**MVB12B (Multivesicular body subunit 12B), Gallus gallus**

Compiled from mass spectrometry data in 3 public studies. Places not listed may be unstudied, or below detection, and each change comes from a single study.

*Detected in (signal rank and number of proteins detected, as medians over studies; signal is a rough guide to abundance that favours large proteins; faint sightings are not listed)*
brain: #1900 of 6300 (1 study)
liver: #2900 of 5300 (1 study)

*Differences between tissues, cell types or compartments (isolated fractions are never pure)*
Gallus gallus embryo cells | migrasomes (trypsin) vs cell body | 1.5-fold higher (n=2)